# Hdac5, Histone deacetylase 5, Mus musculus

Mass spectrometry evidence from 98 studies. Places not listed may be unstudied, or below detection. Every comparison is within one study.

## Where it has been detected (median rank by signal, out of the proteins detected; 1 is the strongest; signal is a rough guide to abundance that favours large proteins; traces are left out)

- thalamus	no. 2500 of 8800 (1 study)
- bone marrow inflammatory monocytes	no. 2400 of 6700 (1 study)
- B cells	no. 2700 of 7500 (1 study)
- spermatocytes	no. 2700 of 7000 (1 study)
- midbrain	no. 2600 of 5100 (1 study)
- striatum	no. 3100 of 7200 (4 studies, 2300 to 5200)
- retina	no. 3100 of 6700 (4 studies, 1900 to 4300)
- left ventricle	no. 2300 of 3500 (2 studies, 1400 to 3200)
- thoracic aorta	no. 3500 of 7900 (1 study)
- brain	no. 3300 of 6700 (14 studies, middle half 2600 to 3900)
- mast cells	no. 3300 of 6600 (1 study)
- cerebral cortex	no. 3400 of 6900 (6 studies, 2500 to 4600)
- glomeruli	no. 4100 of 9700 (1 study)
- cortical neurons (Mus musculus with West Nile virus)	no. 2900 of 4800 (1 study)
- heart left ventricle	no. 2700 of 4200 (1 study)
- heart	no. 3100 of 5400 (2 studies, 2900 to 3300)
- kidney glomerulus	no. 4100 of 8800 (1 study)
- cerebellum	no. 3500 of 6300 (4 studies, 3300 to 4300)
- hypothalamus	no. 3700 of 6600 (2 studies, 3200 to 4100)
- primary neurons	no. 4300 of 9200 (1 study)
- T cells	no. 3900 of 7400 (1 study)
- neural retina	no. 3600 of 6200 (2 studies, 3400 to 3800)
- hippocampus	no. 3700 of 6600 (11 studies, middle half 2800 to 4000)
- right ventricle	no. 3300 of 5100 (1 study)
- right atrium	no. 3400 of 5500 (1 study)
- microglia	no. 3900 of 7200 (4 studies, 3100 to 4900)
- embryo head	no. 4000 of 7400 (1 study)
- cortical neurons	no. 3900 of 6900 (3 studies, 1600 to 4200)
- left atrium	no. 3500 of 5500 (1 study)
- ML-1 cells	no. 4100 of 7100 (1 study)
- lung	no. 4100 of 6800 (4 studies, 3700 to 4700)
- forebrain	no. 4400 of 7600 (1 study)
- Hepa 1-6 cells	no. 4500 of 7800 (1 study)
- prefrontal cortex	no. 4000 of 6200 (3 studies, 2400 to 4100)
- embryonic fibroblasts	no. 4300 of 6900 (3 studies, 1900 to 5700)
- kidney	no. 5300 of 11000 (1 study)
- cortex	no. 4200 of 6700 (1 study)
- gonadal adipose tissue	no. 4200 of 6400 (1 study)
- liver	no. 5200 of 9600 (2 studies)
- femur	no. 4200 of 6200 (1 study)
- ovary	no. 4500 of 6900 (2 studies, 3600 to 5400)
- bone marrow-derived macrophages	no. 4900 of 8000 (2 studies, 4600 to 5200)
- lung fibroblasts	no. 4700 of 7100 (1 study)
- glomerulus	no. 4800 of 7400 (2 studies, 4400 to 5200)
- pancreatic cancer cells	no. 4800 of 7100 (1 study)
- subcutaneous adipose tissue	no. 5400 of 8700 (1 study)
- visceral adipose tissue	no. 5600 of 8700 (1 study)
- fibroblasts	no. 5500 of 7900 (1 study)
- spinal cord macrophages	no. 5700 of 8400 (1 study)

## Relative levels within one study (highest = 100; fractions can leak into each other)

- brain 100, liver 48, kidney 46

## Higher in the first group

- mouse MIN6 pancreatic beta-cells | Tmed6 knockdown vs control | 1.6x (n=4)

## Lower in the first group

- primary B cells from mouse lymph nodes, activated in culture | LPS + IL-4 stimulation vs naive | quantified only in naive (n=3)
- primary B cells from mouse lymph nodes | activated vs naive | quantified only in Naive (n=3)
- cytoplasmic fraction of bone marrow cells from INR leukemic mice co-cultured with bone marrow endothelial cells | Compound 27 Elovl1 inhibitor (5 days) vs vehicle | 1.7x (n=3)
- primary CD4+ T cells from mice transduced with an empty vector | CD3/CD28 activation for 24 h vs non-stimulated, empty vector | 2.1x (n=4)
- EpCAM+ colonic epithelial cells sorted from distal colon of C57BL/6 mice | wild-type C. rodentium-attached cells (6 dpi) vs uninfected | 2x (n=3)
- EpCAM+ colonic epithelial cells sorted from distal colon of C57BL/6 mice | CRM12 C. rodentium-attached cells (6 dpi) vs uninfected | 2x (n=3)
- Lin-negative leukemia stem cells sorted from spleens of leukemic mice | Slc6a6 (TauT) knockout vs wild type | 1.7x (n=5)
- oocytes isolated from mouse ovaries | postnatal day 15 vs day 10 | 62x (n=6)
- RAW264.7-Dox-Cas9 mouse macrophage cells with Cas9 induced by doxycycline | LPS vs untreated, in ROSA control knockout cells | 1.7x (n=3)
- sorted male germ cells from mouse testis | zygotene vs leptotene spermatocytes | 8.9x (n=3)
- sorted male germ cells from mouse testis | early pachytene vs zygotene spermatocytes | 2.5x (n=3)
- murine T cells | hypoxia vs normoxia, wild type | 1.8x (n=4)

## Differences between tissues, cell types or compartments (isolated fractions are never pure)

- Mus musculus | kidney vs brain | 2.2x lower (n=2)
- Mus musculus | liver vs brain | 2.1x lower (n=2)

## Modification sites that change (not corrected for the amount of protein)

- S600 phosphorylation (Q9Z2V6): mouse Ba/F3 pro-B cells expressing JAK2 V617F | Ybx1 shRNA knockdown vs non-targeting shRNA | 1.8x lower (n=4)
- S600 phosphorylation (Q9Z2V6): quiescent primary lung fibroblasts from mice, grown to confluence in culture | 32 °C vs 37 °C, both in 350 mOsm/l medium | 1.4x higher (n=2)
- S650 phosphorylation (Q9Z2V6): mouse Ba/F3 pro-B cells expressing JAK2 | EPO vs untreated, wild-type JAK2 | 2.1x higher (n=4)
- S650 phosphorylation (Q9Z2V6): mouse Ba/F3 pro-B cells expressing JAK2 | ruxolitinib and EPO vs EPO alone, wild-type JAK2 | quantified only in WT EPO (n=4)
- S650 phosphorylation (Q9Z2V6): mouse NIH3T3 cell clones stably expressing human Erk1 | BVD-523 vs no inhibitor, Erk1 R84S, day 3 | 4.2x lower (n=3)
- S660 phosphorylation (Q9Z2V6): mouse Ba/F3 pro-B cells expressing JAK2 V617F | Ybx1 shRNA knockdown vs non-targeting shRNA | 1.9x lower (n=4)